## ENPP1 (Ectonucleotide pyrophosphatase/phosphodiesterase 1) in Equus caballus

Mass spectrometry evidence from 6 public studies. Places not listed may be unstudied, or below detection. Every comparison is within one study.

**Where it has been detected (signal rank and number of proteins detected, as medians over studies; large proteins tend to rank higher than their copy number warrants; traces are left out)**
  articular cartilage — rank 230 of 3000 (1 study)
  common digital extensor tendon — rank 700 of 3800 (1 study)
  deep digital flexor tendon — rank 710 of 3900 (1 study)
  superficial digital flexor tendon — rank 790 of 4600 (1 study)
  right ventricle — rank 1000 of 4600 (1 study)
  right atrium — rank 1100 of 3900 (2 studies, 770 to 1300)
  left ventricle — rank 1200 of 4500 (1 study)
  left atrium — rank 1200 of 3100 (3 studies, 900 to 1600)
  endometrium — rank 1100 of 2000 (1 study)